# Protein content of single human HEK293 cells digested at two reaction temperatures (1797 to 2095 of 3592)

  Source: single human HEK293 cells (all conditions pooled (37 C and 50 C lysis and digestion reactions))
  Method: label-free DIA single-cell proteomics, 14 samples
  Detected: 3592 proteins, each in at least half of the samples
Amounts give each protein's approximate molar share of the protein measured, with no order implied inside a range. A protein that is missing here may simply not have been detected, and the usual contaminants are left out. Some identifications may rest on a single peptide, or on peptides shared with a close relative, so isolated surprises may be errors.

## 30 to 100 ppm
symbol	accession	description
AARSD1	Q9BTE6	Alanyl-tRNA editing protein Aarsd1
ADPRS	Q9NX46	ADP-ribosylhydrolase ARH3
ADRM1	Q16186	Proteasomal ubiquitin receptor ADRM1
AGFG1	P52594	Arf-GAP domain and FG repeat-containing protein 1
AKR1A1	P14550	Aldo-keto reductase family 1 member A1
AKT1S1	Q96B36	Proline-rich AKT1 substrate 1
ALDH3A2	P51648	Aldehyde dehydrogenase family 3 member A2
ALG8	Q9BVK2	Dolichyl pyrophosphate Glc1Man9GlcNAc2 alpha-1,3-glucosyltransferase
ALKBH4	Q9NXW9	Alpha-ketoglutarate-dependent dioxygenase alkB homolog 4
ANAPC7	Q9UJX3	Anaphase-promoting complex subunit 7
ANKHD1	Q8IWZ3	Ankyrin repeat and KH domain-containing protein 1
AP1G1	O43747	AP-1 complex subunit gamma-1
AP3B1	O00203	AP-3 complex subunit beta-1
AP3M1	Q9Y2T2	AP-3 complex subunit mu-1
APPL1	Q9UKG1	DCC-interacting protein 13-alpha
AQR	O60306	RNA helicase aquarius
ARPC1A	Q92747	Actin-related protein 2/3 complex subunit 1A
ASCC1	Q8N9N2	Activating signal cointegrator 1 complex subunit 1
ASH2L	Q9UBL3	Set1/Ash2 histone methyltransferase complex subunit ASH2
ASPH	Q12797	Aspartyl/asparaginyl beta-hydroxylase
ATP6AP1	Q15904	V-type proton ATPase subunit S1
ATP6V0A1	Q93050	V-type proton ATPase 116 kDa subunit a 1
BASP1	P80723	Brain acid soluble protein 1
BLVRB	P30043	Flavin reductase (NADPH)
BRD2	P25440	Bromodomain-containing protein 2
BRD4	O60885	Bromodomain-containing protein 4
BRK1	Q8WUW1	Protein BRICK1
BROX	Q5VW32	BRO1 domain-containing protein BROX
BUD23	O43709	18S rRNA (guanine-N(7))-methyltransferase
C19orf25	Q9UFG5	UPF0449 protein C19orf25
CAB39	Q9Y376	Calcium-binding protein 39
CACNG5	Q9UF02	Voltage-dependent calcium channel gamma-5 subunit
CAMK1D	Q8IU85	Calcium/calmodulin-dependent protein kinase type 1D
CARS1	P49589	Cysteine--tRNA ligase, cytoplasmic
CASP7	P55210	Caspase-7
CCDC85C	A6NKD9	Coiled-coil domain-containing protein 85C
CCNK	O75909	Cyclin-K
CD2AP	Q9Y5K6	CD2-associated protein
CHERP	Q8IWX8	Calcium homeostasis endoplasmic reticulum protein
COASY	Q13057	Bifunctional coenzyme A synthase
COPRS	Q9NQ92	Coordinator of PRMT5 and differentiation stimulator
COX16	Q9P0S2	Cytochrome c oxidase assembly protein COX16 homolog, mitochondrial
CPSF3	Q9UKF6	Cleavage and polyadenylation specificity factor subunit 3
CSNK1E	P49674	Casein kinase I isoform epsilon
CST6	Q15828	Cystatin-M
CSTF1	Q05048	Cleavage stimulation factor subunit 1
CSTF2T	Q9H0L4	Cleavage stimulation factor subunit 2 tau variant
CTBP2	P56545	C-terminal-binding protein 2
CTNNB1	P35222	Catenin beta-1
CUL2	Q13617	Cullin-2
CUTC	Q9NTM9	Copper homeostasis protein cutC homolog
CYB5R1	Q9UHQ9	NADH-cytochrome b5 reductase 1
DBR1	Q9UK59	Lariat debranching enzyme
DCAF16	Q9NXF7	DDB1- and CUL4-associated factor 16
DCTN5	Q9BTE1	Dynactin subunit 5
DDT	P30046	D-dopachrome decarboxylase
DDX24	Q9GZR7	ATP-dependent RNA helicase DDX24
DESI1	Q6ICB0	Desumoylating isopeptidase 1
DHX16	O60231	Pre-mRNA-splicing factor ATP-dependent RNA helicase DHX16
DMAC2	Q9NW81	Distal membrane-arm assembly complex protein 2
DNTTIP2	Q5QJE6	Deoxynucleotidyltransferase terminal-interacting protein 2
DTD1	Q8TEA8	D-aminoacyl-tRNA deacylase 1
EARS2	Q5JPH6	Nondiscriminating glutamyl-tRNA synthetase EARS2, mitochondrial
EBP	Q15125	3-beta-hydroxysteroid-Delta(8),Delta(7)-isomerase
EIF1AD	Q8N9N8	Probable RNA-binding protein EIF1AD
EIF3M	Q7L2H7	Eukaryotic translation initiation factor 3 subunit M
EIF4A2	Q14240	Eukaryotic initiation factor 4A-II
ELP3	Q9H9T3	Elongator complex protein 3
EMC10	Q5UCC4	ER membrane protein complex subunit 10
ENOPH1	Q9UHY7	Enolase-phosphatase E1
ESD	P10768	S-formylglutathione hydrolase
FAF1	Q9UNN5	FAS-associated factor 1
FAR1	Q8WVX9	Fatty acyl-CoA reductase 1
FTSJ1	Q9UET6	tRNA (cytidine(32)/guanosine(34)-2'-O)-methyltransferase
GATAD2A	Q86YP4	Transcriptional repressor p66-alpha
GATB	O75879	Glutamyl-tRNA(Gln) amidotransferase subunit B, mitochondrial
GCHFR	P30047	GTP cyclohydrolase 1 feedback regulatory protein
GCLM	P48507	Glutamate--cysteine ligase regulatory subunit
GFPT1	Q06210	Glutamine--fructose-6-phosphate aminotransferase [isomerizing] 1
GID8	Q9NWU2	Glucose-induced degradation protein 8 homolog
GLIPR2	Q9H4G4	Golgi-associated plant pathogenesis-related protein 1
GLMN	Q92990	Glomulin
GLYR1	Q49A26	Cytokine-like nuclear factor N-PAC
GNE	Q9Y223	Bifunctional UDP-N-acetylglucosamine 2-epimerase/N-acetylmannosamine kinase
GOLPH3	Q9H4A6	Golgi phosphoprotein 3
GPN1	Q9HCN4	GPN-loop GTPase 1
GRWD1	Q9BQ67	Glutamate-rich WD repeat-containing protein 1
GTF2A2	P52657	Transcription initiation factor IIA subunit 2
GTF3C3	Q9Y5Q9	General transcription factor 3C polypeptide 3
GYS1	P13807	Glycogen [starch] synthase, muscle
H1-0	P07305	Histone H1.0
HACD2	Q6Y1H2	Very-long-chain (3R)-3-hydroxyacyl-CoA dehydratase 2
HCFC1	P51610	Host cell factor 1
HDHD2	Q9H0R4	Haloacid dehalogenase-like hydrolase domain-containing protein 2
HEXA	P06865	Beta-hexosaminidase subunit alpha
HSD17B11	Q8NBQ5	Estradiol 17-beta-dehydrogenase 11
HSDL2	Q6YN16	Hydroxysteroid dehydrogenase-like protein 2
HSPBP1	Q9NZL4	Hsp70-binding protein 1
HTATSF1	O43719	17S U2 SnRNP complex component HTATSF1
IBA57	Q5T440	Iron-sulfur cluster assembly factor IBA57, mitochondrial
IDI1	Q13907	Isopentenyl-diphosphate Delta-isomerase 1
IRGQ	Q8WZA9	Immunity-related GTPase family Q protein
ITGB1	P05556	Integrin beta-1
JAM3	Q9BX67	Junctional adhesion molecule C
KCT2	Q8NC54	Keratinocyte-associated transmembrane protein 2
KHDRBS3	O75525	KH domain-containing, RNA-binding, signal transduction-associated protein 3
KIFBP	Q96EK5	KIF-binding protein
LIG1	P18858	DNA ligase 1
LONRF3	Q496Y0	LON peptidase N-terminal domain and RING finger protein 3
LRATD2	Q96KN1	Protein LRATD2
LRPAP1	P30533	Alpha-2-macroglobulin receptor-associated protein
LSM14B	Q9BX40	Protein LSM14 homolog B
LYN	P07948	Tyrosine-protein kinase Lyn
MAIP1	Q8WWC4	m-AAA protease-interacting protein 1, mitochondrial
MAP2K6	P52564	Dual specificity mitogen-activated protein kinase kinase 6
MAVS	Q7Z434	Mitochondrial antiviral-signaling protein
MCMBP	Q9BTE3	Mini-chromosome maintenance complex-binding protein
MECP2	P51608	Methyl-CpG-binding protein 2
MED8	Q96G25	Mediator of RNA polymerase II transcription subunit 8
METTL5	Q9NRN9	rRNA N(6)-adenosine-methyltransferase METTL5
MOCS2	O96033	Molybdopterin synthase sulfur carrier subunit
MPI	P34949	Mannose-6-phosphate isomerase
MRPL16	Q9NX20	Large ribosomal subunit protein uL16m
MRPL38	Q96DV4	Large ribosomal subunit protein mL38
MRPS16	Q9Y3D3	Small ribosomal subunit protein bS16m
MRPS34	P82930	Small ribosomal subunit protein mS34
MSH6	P52701	DNA mismatch repair protein Msh6
MT-ND4	P03905	NADH-ubiquinone oxidoreductase chain 4
MTIF2	P46199	Translation initiation factor IF-2, mitochondrial
MTPAP	Q9NVV4	Poly(A) RNA polymerase, mitochondrial
MTRR	Q9UBK8	Methionine synthase reductase
NAGK	Q9UJ70	N-acetyl-D-glucosamine kinase
NCAM1	P13591	Neural cell adhesion molecule 1
NDRG2	Q9UN36	Protein NDRG2
NDUFAF4	Q9P032	NADH dehydrogenase [ubiquinone] 1 alpha subcomplex assembly factor 4
NMT1	P30419	Glycylpeptide N-tetradecanoyltransferase 1
NOL11	Q9H8H0	Nucleolar protein 11
NOM1	Q5C9Z4	Nucleolar MIF4G domain-containing protein 1
NPC2	P61916	NPC intracellular cholesterol transporter 2
NSUN5	Q96P11	28S rRNA (cytosine-C(5))-methyltransferase
NT5DC2	Q9H857	5'-nucleotidase domain-containing protein 2
NTHL1	P78549	Endonuclease III-like protein 1
NUDT4	Q9NZJ9	Diphosphoinositol polyphosphate phosphohydrolase 2
NUP155	O75694	Nuclear pore complex protein Nup155
NUP214	P35658	Nuclear pore complex protein Nup214
NUP43	Q8NFH3	Nucleoporin Nup43
NUP58	Q9BVL2	Nucleoporin p58/p45
NXN	Q6DKJ4	Nucleoredoxin
OGT	O15294	UDP-N-acetylglucosamine--peptide N-acetylglucosaminyltransferase 110 kDa subunit
OPA1	O60313	Dynamin-like GTPase OPA1, mitochondrial
ORC2	Q13416	Origin recognition complex subunit 2
OTUD6B	Q8N6M0	Deubiquitinase OTUD6B
P4HA1	P13674	Prolyl 4-hydroxylase subunit alpha-1
P4HA2	O15460	Prolyl 4-hydroxylase subunit alpha-2
PARN	O95453	Poly(A)-specific ribonuclease PARN
PCBD1	P61457	Pterin-4-alpha-carbinolamine dehydratase
PCM1	Q15154	Pericentriolar material 1 protein
PDCD2L	Q9BRP1	Programmed cell death protein 2-like
PDCL	Q13371	Phosducin-like protein
PDHX	O00330	Pyruvate dehydrogenase protein X component, mitochondrial
PDIA5	Q14554	Protein disulfide-isomerase A5
PFKL	P17858	ATP-dependent 6-phosphofructokinase, liver type
PICALM	Q13492	Phosphatidylinositol-binding clathrin assembly protein
PIGK	Q92643	GPI-anchor transamidase
PIGS	Q96S52	GPI-anchor transamidase component PIGS
PINX1	Q96BK5	PIN2/TERF1-interacting telomerase inhibitor 1
POFUT1	Q9H488	GDP-fucose protein O-fucosyltransferase 1
POLA1	P09884	DNA polymerase alpha catalytic subunit
POLD2	P49005	DNA polymerase delta subunit 2
POLR1B	Q9H9Y6	DNA-directed RNA polymerase I subunit RPA2
POLR2B	P30876	DNA-directed RNA polymerase II subunit RPB2
POLR2D	O15514	DNA-directed RNA polymerase II subunit RPB4
POLR3D	P05423	DNA-directed RNA polymerase III subunit RPC4
POP7	O75817	Ribonuclease P protein subunit p20
PPIG	Q13427	Peptidyl-prolyl cis-trans isomerase G
PPIL2	Q13356	RING-type E3 ubiquitin-protein ligase PPIL2
PPM1F	P49593	Protein phosphatase 1F
PPP1R14C	Q8TAE6	Protein phosphatase 1 regulatory subunit 14C
PPP2R5D	Q14738	Serine/threonine-protein phosphatase 2A 56 kDa regulatory subunit delta isoform
PPP4C	P60510	Serine/threonine-protein phosphatase 4 catalytic subunit
PRKAA1	Q13131	5'-AMP-activated protein kinase catalytic subunit alpha-1
PRKAR1A	P10644	cAMP-dependent protein kinase type I-alpha regulatory subunit
PRPSAP1	Q14558	Phosphoribosyl pyrophosphate synthase-associated protein 1
PSEN1	P49768	Presenilin-1
PSMG2	Q969U7	Proteasome assembly chaperone 2
PSMG3	Q9BT73	Proteasome assembly chaperone 3
PTPN11	Q06124	Tyrosine-protein phosphatase non-receptor type 11
PURB	Q96QR8	Transcriptional regulator protein Pur-beta
PWP1	Q13610	Periodic tryptophan protein 1 homolog
RAB13	P51153	Ras-related protein Rab-13
RAB29	O14966	Ras-related protein Rab-7L1
RADX	Q6NSI4	RPA-related protein RADX
RAVER1	Q8IY67	Ribonucleoprotein PTB-binding 1
RFT1	Q96AA3	Man(5)GlcNAc(2)-PP-dolichol translocation protein RFT1
RHOT2	Q8IXI1	Mitochondrial Rho GTPase 2
RIOK1	Q9BRS2	Serine/threonine-protein kinase RIO1
RIOX2	Q8IUF8	Ribosomal oxygenase 2
RMDN1	Q96DB5	Regulator of microtubule dynamics protein 1
RNMT	O43148	mRNA cap guanine-N(7) methyltransferase
RPRD1A	Q96P16	Regulation of nuclear pre-mRNA domain-containing protein 1A
RSRC2	Q7L4I2	Arginine/serine-rich coiled-coil protein 2
RUFY1	Q96T51	RUN and FYVE domain-containing protein 1
RWDD1	Q9H446	RWD domain-containing protein 1
SART1	O43290	U4/U6.U5 tri-snRNP-associated protein 1
SEC24C	P53992	Protein transport protein Sec24C
SELENBP1	Q13228	Methanethiol oxidase
SETD3	Q86TU7	Actin-histidine N-methyltransferase
SHMT1	P34896	Serine hydroxymethyltransferase, cytosolic
SHTN1	A0MZ66	Shootin-1
SLBP	Q14493	Histone RNA hairpin-binding protein
SLC25A13	Q9UJS0	Electrogenic aspartate/glutamate antiporter SLC25A13, mitochondrial
SLC25A24	Q6NUK1	Mitochondrial adenyl nucleotide antiporter SLC25A24
SMAD5	Q99717	Mothers against decapentaplegic homolog 5
SMAP2	Q8WU79	Stromal membrane-associated protein 2
SPAG7	O75391	Sperm-associated antigen 7
SPOUT1	Q5T280	28S rRNA (uridine-N(3))-methyltransferase
SRP19	P09132	Signal recognition particle 19 kDa protein
SRRM1	Q8IYB3	Serine/arginine repetitive matrix protein 1
SSU72	Q9NP77	RNA polymerase II subunit A C-terminal domain phosphatase SSU72
STRBP	Q96SI9	Spermatid perinuclear RNA-binding protein
STX5	Q13190	Syntaxin-5
STX8	Q9UNK0	Syntaxin-8
SUPT6H	Q7KZ85	Transcription elongation factor SPT6
SUZ12	Q15022	Polycomb protein SUZ12
TAB1	Q15750	TGF-beta-activated kinase 1 and MAP3K7-binding protein 1
TBCD	Q9BTW9	Tubulin-specific chaperone D
TBCE	Q15813	Tubulin-specific chaperone E
THOP1	P52888	Thimet oligopeptidase
TIMM17A	Q99595	Mitochondrial import inner membrane translocase subunit Tim17-A
TIMMDC1	Q9NPL8	Complex I assembly factor TIMMDC1, mitochondrial
TIPIN	Q9BVW5	TIMELESS-interacting protein
TMCO1	Q9UM00	Calcium load-activated calcium channel
TMED7	Q9Y3B3	Transmembrane emp24 domain-containing protein 7
TMEM106B	Q9NUM4	Transmembrane protein 106B
TMEM123	Q8N131	Porimin
TMOD3	Q9NYL9	Tropomodulin-3
TP53	P04637	Cellular tumor antigen p53
TRAPPC1	Q9Y5R8	Trafficking protein particle complex subunit 1
TRIAP1	O43715	TP53-regulated inhibitor of apoptosis 1
TRMT1	Q9NXH9	tRNA (guanine(26)-N(2))-dimethyltransferase
TRMT1L	Q7Z2T5	tRNA (guanine(27)-N(2))-dimethyltransferase
TRUB1	Q8WWH5	Pseudouridylate synthase TRUB1
TUBB2A	Q13885	Tubulin beta-2A chain
TXN2	Q99757	Thioredoxin, mitochondrial
TYMS	P04818	Thymidylate synthase
UBA3	Q8TBC4	NEDD8-activating enzyme E1 catalytic subunit
UBA5	Q9GZZ9	Ubiquitin-like modifier-activating enzyme 5
UBE2R2	Q712K3	Ubiquitin-conjugating enzyme E2 R2
UBQLN1	Q9UMX0	Ubiquilin-1
UQCRC2	P22695	Cytochrome b-c1 complex subunit 2, mitochondrial
UTP25	Q68CQ4	U3 small nucleolar RNA-associated protein 25 homolog
WARS2	Q9UGM6	Tryptophan--tRNA ligase, mitochondrial
WASF2	Q9Y6W5	Actin-binding protein WASF2
WDHD1	O75717	WD repeat and HMG-box DNA-binding protein 1
WDR75	Q8IWA0	WD repeat-containing protein 75
WLS	Q5T9L3	Protein wntless homolog
XPOT	O43592	Exportin-T
ZBTB8OS	Q8IWT0	Protein archease
ZC3H14	Q6PJT7	Zinc finger CCCH domain-containing protein 14
ZC3H18	Q86VM9	Zinc finger CCCH domain-containing protein 18
ZC3HAV1	Q7Z2W4	Zinc finger CCCH-type antiviral protein 1
ZNF703	Q9H7S9	Zinc finger protein 703
ZPR1	O75312	Zinc finger protein ZPR1

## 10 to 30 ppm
gene	accession	protein name
ABHD14B	Q96IU4	Putative protein-lysine deacylase ABHD14B
ARIH2	O95376	E3 ubiquitin-protein ligase ARIH2
AURKAIP1	Q9NWT8	Small ribosomal subunit protein mS38
BLOC1S2	Q6QNY1	Biogenesis of lysosome-related organelles complex 1 subunit 2
CCDC51	Q96ER9	Mitochondrial potassium channel
CLPTM1	O96005	Putative lipid scramblase CLPTM1
CNOT2	Q9NZN8	CCR4-NOT transcription complex subunit 2
COQ8A	Q8NI60	Atypical kinase COQ8A, mitochondrial
EGLN1	Q9GZT9	Egl nine homolog 1
FAM210A	Q96ND0	Protein FAM210A
HDGFL3	Q9Y3E1	Hepatoma-derived growth factor-related protein 3
HIBCH	Q6NVY1	3-hydroxyisobutyryl-CoA hydrolase, mitochondrial
HSDL1	Q3SXM5	Inactive hydroxysteroid dehydrogenase-like protein 1
IDE	P14735	Insulin-degrading enzyme
KNSTRN	Q9Y448	Small kinetochore-associated protein
MAD1L1	Q9Y6D9	Mitotic spindle assembly checkpoint protein MAD1
METTL1	Q9UBP6	tRNA (guanine-N(7)-)-methyltransferase
MID1	O15344	E3 ubiquitin-protein ligase Midline-1
MRGBP	Q9NV56	MRG/MORF4L-binding protein
NDUFB2	O95178	NADH dehydrogenase [ubiquinone] 1 beta subcomplex subunit 2, mitochondrial
NSUN4	Q96CB9	5-cytosine rRNA methyltransferase NSUN4
PDXK	O00764	Pyridoxal kinase
PLRG1	O43660	Pleiotropic regulator 1
PRCC	Q92733	Proline-rich protein PRCC
PSMB2	P49721	Proteasome subunit beta type-2
RBM5	P52756	RNA-binding protein 5
SCAMP1	O15126	Secretory carrier-associated membrane protein 1
SCCPDH	Q8NBX0	Saccharopine dehydrogenase-like oxidoreductase
SH3PXD2B	A1X283	SH3 and PX domain-containing protein 2B
SLC25A4	P12235	ADP/ATP translocase 1
SLC7A1	P30825	High affinity cationic amino acid transporter 1
SRFBP1	Q8NEF9	Serum response factor-binding protein 1
TBL2	Q9Y4P3	Transducin beta-like protein 2
USP15	Q9Y4E8	Ubiquitin carboxyl-terminal hydrolase 15
VPS33B	Q9H267	Vacuolar protein sorting-associated protein 33B
ZCRB1	Q8TBF4	Zinc finger CCHC-type and RNA-binding motif-containing protein 1